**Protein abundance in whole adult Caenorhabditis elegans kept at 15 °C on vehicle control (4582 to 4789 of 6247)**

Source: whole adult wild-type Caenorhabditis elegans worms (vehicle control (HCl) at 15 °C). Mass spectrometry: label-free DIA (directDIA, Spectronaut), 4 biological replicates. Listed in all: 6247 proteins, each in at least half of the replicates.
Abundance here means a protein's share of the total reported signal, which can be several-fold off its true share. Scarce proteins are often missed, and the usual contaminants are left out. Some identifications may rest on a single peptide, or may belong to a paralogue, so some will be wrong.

| rank | id | protein | amount (ppm) | found in |
| --- | --- | --- | --- | --- |
| 4582 | Y97E10AL.2 | Serine aminopeptidase S33 domain-containing protein | 28 | 3/4 |
| 4583 | F35B12.6 | BPTI\/Kunitz inhibitor domain-containing protein | 28 | 4/4 |
| 4584 | algn-12 | Dol-P-Man:Man(7)GlcNAc(2)-PP-Dol alpha-1,6-mannosyltransferase | 28 | 3/4 |
| 4585 | Y75B8A.24 | 1-phosphatidylinositol 4-kinase | 28 | 4/4 |
| 4586 | Y48A6B.7 | CMP\/dCMP-type deaminase domain-containing protein | 28 | 4/4 |
| 4587 | Y73E7A.9a | WD and tetratricopeptide repeats protein 1 | 28 | 4/4 |
| 4588 | mbk-2 | Dual specificity tyrosine-phosphorylation-regulated kinase mbk-2 | 28 | 4/4 |
| 4589 | cbp-1 | Protein cbp-1 | 28 | 4/4 |
| 4590 | H38K22.1 | Cnd1 domain-containing protein | 28 | 4/4 |
| 4591 | F35G2.1a | Sulfhydryl oxidase | 28 | 4/4 |
| 4592 | mtl-1 | Metallothionein-1 | 28 | 4/4 |
| 4593 | K12B6.9 | Activin_recp domain-containing protein | 28 | 4/4 |
| 4594 | Y54E10BR.3 | RING-type E3 ubiquitin transferase | 28 | 4/4 |
| 4595 | Y47H9C.5a | DnaJ homolog subfamily C member 10 | 28 | 4/4 |
| 4596 | Y54E5B.2 | WD_REPEATS_REGION domain-containing protein | 28 | 4/4 |
| 4597 | srdf-3 | Polyprenal reductase | 28 | 4/4 |
| 4598 | Y17G7B.11 | Arrestin C-terminal-like domain-containing protein | 28 | 4/4 |
| 4599 | H31G24.4 | Cyclin N-terminal domain-containing protein | 28 | 4/4 |
| 4600 | C39D10.3a | ethanolamine-phosphate cytidylyltransferase | 28 | 4/4 |
| 4601 | pid-1 | Protein pid-1 | 28 | 4/4 |
| 4602 | R11H6.2 | Serine incorporator | 28 | 4/4 |
| 4603 | F49H12.6a | Phospholipid\/glycerol acyltransferase domain-containing protein | 28 | 4/4 |
| 4604 | cpsf-1 | Probable cleavage and polyadenylation specificity factor subunit 1 | 28 | 4/4 |
| 4605 | K12B6.1 | Piwi-like protein | 28 | 4/4 |
| 4606 | nol-9 | Polynucleotide 5'-hydroxyl-kinase nol-9 | 28 | 4/4 |
| 4607 | ctr-9 | RNA polymerase-associated protein CTR9 | 28 | 4/4 |
| 4608 | R02F2.7 | Myb-binding protein 1A-like protein | 28 | 4/4 |
| 4609 | mog-1 | Probable pre-mRNA-splicing factor ATP-dependent RNA helicase mog-1 | 28 | 4/4 |
| 4610 | F46B6.6a | Tr-type G domain-containing protein | 28 | 4/4 |
| 4611 | T06A10.1a | ATP-dependent RNA helicase | 28 | 4/4 |
| 4612 | T09B9.4 | Uncharacterized protein T09B9.4 | 28 | 4/4 |
| 4613 | Y71G12B.1a | WD_REPEATS_REGION domain-containing protein | 28 | 4/4 |
| 4614 | C38H2.2 | Glycoprotein-N-acetylgalactosamine 3-beta-galactosyltransferase 1 | 28 | 4/4 |
| 4615 | cdf-1 | Cation diffusion facilitator family protein 1 | 28 | 4/4 |
| 4616 | sec-16A.1 | Protein transport protein sec-16A.1 | 28 | 4/4 |
| 4617 | F53F4.14 | Replication stress response regulator SDE2 | 28 | 4/4 |
| 4618 | Y62E10A.8a | Phosducin thioredoxin-like domain-containing protein | 28 | 3/4 |
| 4619 | T26A5.8 | Transcription factor CBF\/NF-Y\/archaeal histone domain-containing protein | 28 | 4/4 |
| 4620 | dnj-1 | DnaJ homolog subfamily B member 1 | 28 | 4/4 |
| 4621 | usp-48 | Ubiquitin carboxyl-terminal hydrolase usp-48 | 28 | 4/4 |
| 4622 | F55F10.1b | Midasin | 28 | 4/4 |
| 4623 | lex-1 | Tat-binding homolog 7 | 28 | 4/4 |
| 4624 | C26C6.1a | Bromo domain-containing protein | 28 | 4/4 |
| 4625 | F21C10.7 | Ig-like domain-containing protein | 28 | 4/4 |
| 4626 | let-363 | Target of rapamycin homolog | 27 | 4/4 |
| 4627 | C04F12.1 | Piwi domain-containing protein | 27 | 4/4 |
| 4628 | C48B4.10 | Uncharacterized protein C48B4.10 | 27 | 4/4 |
| 4629 | Y37E11AR.5a | glucuronosyltransferase | 27 | 4/4 |
| 4630 | R03G8.6 | Aminopeptidase | 27 | 4/4 |
| 4631 | C27A12.10 | Methyl-CpG binding protein 2\/3 C-terminal domain-containing protein | 27 | 4/4 |
| 4632 | R144.13 | Coenzyme Q-binding protein COQ10 START domain-containing protein | 27 | 3/4 |
| 4633 | C10C5.5 | N-acyl-aliphatic-L-amino acid amidohydrolase | 27 | 4/4 |
| 4634 | mif-2 | MIF-like protein mif-2 | 27 | 4/4 |
| 4635 | tgt-1 | Queuine tRNA-ribosyltransferase catalytic subunit | 27 | 4/4 |
| 4636 | F45D3.4a |  | 27 | 3/4 |
| 4637 | C36B1.1c | Endostatin domain-containing protein | 27 | 4/4 |
| 4638 | C08D8.2a | Tropomodulin | 27 | 4/4 |
| 4639 | W02G9.4a | CUB domain-containing protein | 27 | 4/4 |
| 4640 | C25B8.4a | C-type lectin domain-containing protein | 27 | 4/4 |
| 4641 | ugt-50 | Putative UDP-glucuronosyltransferase ugt-50 | 27 | 4/4 |
| 4642 | C03H12.1a | Thioredoxin domain-containing protein | 27 | 4/4 |
| 4643 | Y39B6A.34 | COA8 family protein Y39B6A.34, mitochondrial | 27 | 4/4 |
| 4644 | Y106G6H.6a | TPR_REGION domain-containing protein | 27 | 3/4 |
| 4645 | asfl-1 | Probable histone chaperone asf-1-like protein | 27 | 4/4 |
| 4646 | Y39C12A.1 | SAM domain-containing protein | 27 | 4/4 |
| 4647 | C32D5.10 | Uncharacterized RING finger protein C32D5.10 | 27 | 4/4 |
| 4648 | F52B5.3 | RNA helicase | 27 | 4/4 |
| 4649 | mdt-8 | Mediator of RNA polymerase II transcription subunit 8 | 27 | 4/4 |
| 4650 | Y32F6A.3 | Poly(A) polymerase | 27 | 4/4 |
| 4651 | cdc-73 | Cell division cycle protein 73 | 27 | 4/4 |
| 4652 | panl-3 | PAN2-PAN3 deadenylation complex subunit PAN3 | 27 | 4/4 |
| 4653 | F53H1.1a | ATP-dependent RNA helicase | 27 | 4/4 |
| 4654 | W03F11.6a | Afadin | 27 | 4/4 |
| 4655 | K11D12.3a | 7TM GPCR, serpentine receptor class r (Str) | 27 | 4/4 |
| 4656 | ceeh-1 | Epoxide hydrolase 1 | 27 | 4/4 |
| 4657 | set-18 | Histone-lysine N-methyltransferase set-18 | 27 | 4/4 |
| 4658 | gmn-1 | Geminin homolog | 27 | 4/4 |
| 4659 | R11G1.6a | C2 domain-containing protein | 27 | 4/4 |
| 4660 | C29F3.1 | Enoyl-CoA hydratase | 27 | 4/4 |
| 4661 | F55F3.2a | Carboxylic ester hydrolase | 27 | 4/4 |
| 4662 | Y119D3B.14 | Tr-type G domain-containing protein | 27 | 4/4 |
| 4663 | F33G12.5 | Golgin subfamily A conserved domain-containing protein | 27 | 4/4 |
| 4664 | C36A4.2 | Cytochrome P450 | 27 | 4/4 |
| 4665 | R05G6.4 | Nitric oxide synthase-interacting protein homolog | 27 | 4/4 |
| 4666 | F42A10.9 | Gamma-glutamylcyclotransferase family protein | 27 | 4/4 |
| 4667 | Y55F3AM.9a | Ubiquitin carboxyl-terminal hydrolase | 27 | 4/4 |
| 4668 | C12D5.7 | CYtochrome P450 family | 27 | 4/4 |
| 4669 | T23H2.3 | Transcription termination factor 2 | 27 | 4/4 |
| 4670 | tric-1B.1 | Trimeric intracellular cation channel type 1B.1 | 27 | 4/4 |
| 4671 | C14A11.3a | DH domain-containing protein | 27 | 3/4 |
| 4672 | Y69H2.3g | TIL domain-containing protein | 27 | 4/4 |
| 4673 | K01G5.9 |  | 27 | 4/4 |
| 4674 | daf-16 | Forkhead box protein O | 27 | 4/4 |
| 4675 | rskn-1 | Putative ribosomal protein S6 kinase alpha-1 | 27 | 4/4 |
| 4676 | pgp-1 | Multidrug resistance protein pgp-1 | 27 | 4/4 |
| 4677 | F15B10.2a | RNA helicase | 27 | 4/4 |
| 4678 | ddx-35 | Probable ATP-dependent RNA helicase DHX35 homolog | 27 | 4/4 |
| 4679 | hmp-2 | Beta-catenin-like protein hmp-2 | 27 | 4/4 |
| 4680 | dao-5 | Nucleolar protein dao-5 | 27 | 4/4 |
| 4681 | T13F2.3a | BRCT domain-containing protein | 27 | 4/4 |
| 4682 | Y105E8A.3 | Zinc transporter 5 | 27 | 4/4 |
| 4683 | D2045.9 | Glycosyltransferase 25 family member | 27 | 4/4 |
| 4684 | Y57A10A.29 | Succinate dehydrogenase assembly factor 2, mitochondrial | 27 | 4/4 |
| 4685 | lnp-1 | Endoplasmic reticulum junction formation protein lunapark-1 | 27 | 4/4 |
| 4686 | T10G3.5a | FYVE-type domain-containing protein | 27 | 4/4 |
| 4687 | Y119D3B.13 | DUF19 domain-containing protein | 27 | 4/4 |
| 4688 | let-99 | Protein let-99 | 27 | 3/4 |
| 4689 | dcaf-1 | DDB1- and CUL4-associated factor homolog 1 | 27 | 4/4 |
| 4690 | cpg-4 | Chondroitin proteoglycan 4 | 27 | 4/4 |
| 4691 | pad-1 | Protein pad-1 | 27 | 4/4 |
| 4692 | F10E7.4 | Spondin-1 | 27 | 4/4 |
| 4693 | C41G7.1b | Tudor domain-containing protein | 27 | 4/4 |
| 4694 | lipl-1 | Lipase lipl-1 | 27 | 4/4 |
| 4695 | C54G10.2a | Replication factor C subunit 1 | 27 | 4/4 |
| 4696 | H11E01.3a | Serine\/arginine repetitive matrix protein 2 | 27 | 4/4 |
| 4697 | T03F6.2 | J domain-containing protein | 27 | 4/4 |
| 4698 | T04A8.10 | Zinc finger protein 830 | 27 | 4/4 |
| 4699 | Y39A3CR.3a | Tetratricopeptide repeat protein 7 N-terminal domain-containing protein | 27 | 4/4 |
| 4700 | C42D8.3 | 4'-phosphopantetheine phosphatase | 27 | 4/4 |
| 4701 | pkc-1 | Protein kinase C-like 1B | 27 | 4/4 |
| 4702 | metl-5 | rRNA N(6)-adenosine-methyltransferase metl-5 | 27 | 4/4 |
| 4703 | F26A3.1 | Lipid droplet-associated hydrolase | 27 | 4/4 |
| 4704 | F36F2.3a | E3 ubiquitin-protein ligase RBBP6 | 27 | 4/4 |
| 4705 | ZC328.3a | VASt domain-containing protein | 27 | 4/4 |
| 4706 | elpc-4 | Elongator complex protein 4 | 27 | 4/4 |
| 4707 | F09C3.2 | Phosphoglycolate phosphatase | 27 | 4/4 |
| 4708 | Y57G11A.4 | DOMON domain-containing protein | 27 | 3/4 |
| 4709 | R07E5.11 | Intraflagellar transport protein 46 homolog | 27 | 4/4 |
| 4710 | nuaf-1 | Probable complex I intermediate-associated protein 30, mitochondrial | 27 | 4/4 |
| 4711 | B0464.6 | Uncharacterized protein B0464.6 | 27 | 4/4 |
| 4712 | W03G11.3 | Putative alpha-L-fucosidase | 27 | 3/4 |
| 4713 | kcmf-1 | E3 ubiquitin-protein ligase kcmf-1 | 27 | 4/4 |
| 4714 | nop-1 | Pseudocleavage protein nop-1 | 27 | 4/4 |
| 4715 | T28D9.4b | Transmembrane protein | 27 | 4/4 |
| 4716 | C28G1.5b | RING-type domain-containing protein | 27 | 4/4 |
| 4717 | Y40G12A.1 | Ubiquitin carboxyl-terminal hydrolase | 27 | 4/4 |
| 4718 | Y66D12A.8a | STING ER exit protein | 26 | 4/4 |
| 4719 | F53A3.7 | DNL-type domain-containing protein | 26 | 4/4 |
| 4720 | K08D10.2a | J domain-containing protein | 26 | 4/4 |
| 4721 | R12E2.2 | SUN domain-containing protein | 26 | 4/4 |
| 4722 | pbo-4 | Na(+)/H(+) exchanger protein 7 | 26 | 4/4 |
| 4723 | K09G1.1d | MARVEL domain-containing protein | 26 | 4/4 |
| 4724 | B0412.3a | Trafficking protein particle complex subunit 11 domain-containing protein | 26 | 4/4 |
| 4725 | sec-6 | Exocyst complex component 3 | 26 | 4/4 |
| 4726 | pigv-1 | GPI mannosyltransferase pigv-1 | 26 | 4/4 |
| 4727 | F18G5.2a |  | 26 | 4/4 |
| 4728 | C03F11.3 | Uncharacterized protein C03F11.3 | 26 | 4/4 |
| 4729 | mel-28 | Protein mel-28 | 26 | 4/4 |
| 4730 | cdc-26 | Anaphase-promoting complex subunit CDC26 | 26 | 4/4 |
| 4731 | T04C12.11 | LITAF domain-containing protein | 26 | 4/4 |
| 4732 | atg-2 | Autophagy-related protein 2 | 26 | 4/4 |
| 4733 | Y76B12C.6a | TPR_REGION domain-containing protein | 26 | 4/4 |
| 4734 | sqv-6 | Xylosyltransferase sqv-6 | 26 | 4/4 |
| 4735 | C03E10.6 | C-type LECtin | 26 | 4/4 |
| 4736 | VC5.2 | Laminin EGF-like domain-containing protein | 26 | 4/4 |
| 4737 | M03D4.1a | Kinesin-like protein | 26 | 4/4 |
| 4738 | W06E11.1 | RNB domain-containing protein | 26 | 4/4 |
| 4739 | C50F4.11 |  | 26 | 4/4 |
| 4740 | K11E4.2a | SH2 domain-containing protein | 26 | 4/4 |
| 4741 | C30B5.4 | RRM domain-containing protein | 26 | 4/4 |
| 4742 | C10G8.8a | HABP4_PAI-RBP1 domain-containing protein | 26 | 4/4 |
| 4743 | F53H8.1 | MHD domain-containing protein | 26 | 4/4 |
| 4744 | C16C2.3a | Rho-GAP domain-containing protein | 26 | 4/4 |
| 4745 | sig-7 | Peptidyl-prolyl cis-trans isomerase sig-7 | 26 | 4/4 |
| 4746 | D1005.2 | UTP--glucose-1-phosphate uridylyltransferase | 26 | 4/4 |
| 4747 | Y54E10A.2 | Conserved oligomeric Golgi complex subunit 1 | 26 | 4/4 |
| 4748 | Y5F2A.2 | Transthyretin-like family protein | 26 | 4/4 |
| 4749 | T11F9.11 |  | 26 | 4/4 |
| 4750 | F27E5.7 | DUF2147 domain-containing protein | 26 | 4/4 |
| 4751 | F52D2.4 |  | 26 | 4/4 |
| 4752 | T13F2.6 | DUF4210 domain-containing protein | 26 | 3/4 |
| 4753 | T14G10.4 | Transthyretin-like family protein | 26 | 4/4 |
| 4754 | gkow-1 | G-patch domain and KOW motifs-containing protein homolog 1 | 26 | 4/4 |
| 4755 | T12A2.15 | C2 domain-containing protein | 26 | 4/4 |
| 4756 | C23G10.8 | NADAR domain-containing protein | 26 | 4/4 |
| 4757 | Y48E1B.2a | G domain-containing protein | 26 | 4/4 |
| 4758 | F41E6.4a | Serine\/threonine-protein phosphatase 4 regulatory subunit 3-like central domain-containing protein | 26 | 4/4 |
| 4759 | sel-5 | Serine/threonine-protein kinase sel-5 | 26 | 4/4 |
| 4760 | ZC376.3 | Carboxylesterase type B domain-containing protein | 26 | 4/4 |
| 4761 | cwf-19L2 | CWF19-like protein 2 homolog | 26 | 4/4 |
| 4762 | mdt-29 | Mediator of RNA polymerase II transcription subunit 29 | 26 | 4/4 |
| 4763 | C08F8.2 | ATP-dependent RNA helicase SUV3 homolog, mitochondrial | 26 | 4/4 |
| 4764 | Y73B6BL.27 | CS domain-containing protein | 26 | 3/4 |
| 4765 | gcc-2 | GRIP and coiled-coil domain-containing protein 2 | 26 | 4/4 |
| 4766 | C14F11.6 | dTDP-4-dehydrorhamnose 3,5-epimerase | 26 | 4/4 |
| 4767 | E01A2.4 | NF-kappa-B-activating protein C-terminal domain-containing protein | 26 | 4/4 |
| 4768 | C24B5.4 | DUF1907 domain-containing protein | 26 | 4/4 |
| 4769 | cerk-1 | Ceramide kinase 1 | 26 | 4/4 |
| 4770 | F32H2.4 | WD_REPEATS_REGION domain-containing protein | 26 | 4/4 |
| 4771 | C14B1.10 | Alkylated DNA repair protein alkB homolog 8 | 26 | 4/4 |
| 4772 | K02C4.3 | Probable ubiquitin carboxyl-terminal hydrolase K02C4.3 | 26 | 4/4 |
| 4773 | F54D10.5 |  | 26 | 4/4 |
| 4774 | ZC168.3a | Origin recognition complex subunit 5 C-terminal domain-containing protein | 26 | 4/4 |
| 4775 | M05D6.4 | Beta-lactamase-related domain-containing protein | 26 | 4/4 |
| 4776 | C27F2.9 | JmjC domain-containing protein | 26 | 3/4 |
| 4777 | lem-4 | Ankyrin repeat and LEM domain-containing protein 2 homolog | 26 | 4/4 |
| 4778 | Y47H9C.8 | NACHT_N domain-containing protein | 26 | 3/4 |
| 4779 | F53G2.7 | CDK-activating kinase assembly factor MAT1 | 26 | 4/4 |
| 4780 | F33H2.5 | DNA polymerase epsilon catalytic subunit | 26 | 4/4 |
| 4781 | B0035.15 | Uncharacterized protein B0035.15 | 26 | 4/4 |
| 4782 | F47B7.2a | Sulfhydryl oxidase | 26 | 4/4 |
| 4783 | M01B12.4a | Ensconsin | 26 | 4/4 |
| 4784 | png-1 | Peptide-N(4)-(N-acetyl-beta-glucosaminyl)asparagine amidase | 26 | 4/4 |
| 4785 | R07G3.3b | TPR_MLP1_2 domain-containing protein | 26 | 4/4 |
| 4786 | F15A4.12 | Transmembrane protein | 26 | 4/4 |
| 4787 | Y71F9AM.4a | Conserved oligomeric Golgi complex subunit 3 | 25 | 4/4 |
| 4788 | C34B2.2 |  | 25 | 3/4 |
| 4789 | leo-1 | RNA polymerase-associated protein LEO1 | 25 | 4/4 |